Ictidomys tridecemlineatus SLC25A3, Phosphate carrier protein, mitochondrial

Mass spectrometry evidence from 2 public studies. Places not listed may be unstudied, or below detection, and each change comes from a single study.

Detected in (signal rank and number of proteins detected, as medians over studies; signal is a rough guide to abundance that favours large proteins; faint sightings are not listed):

skeletal muscle fibers [#180 of 2600 (1 study)]

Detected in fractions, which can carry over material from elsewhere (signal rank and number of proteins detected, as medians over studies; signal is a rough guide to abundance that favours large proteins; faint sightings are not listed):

quadriceps muscle, organelle-enriched fraction [#21 of 78 (1 study)]
heart, organelle-enriched fraction [#30 of 110 (1 study)]